# TG 18:1_24:0

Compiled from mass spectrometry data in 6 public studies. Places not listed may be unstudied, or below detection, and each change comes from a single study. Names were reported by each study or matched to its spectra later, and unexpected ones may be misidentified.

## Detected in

blood plasma (Homo sapiens)  3 studies
MCF-7 cells (Homo sapiens)  1 study
T-47D cells (Homo sapiens)  1 study
A549 cells (Homo sapiens)  1 study
liver (Mus musculus)  1 study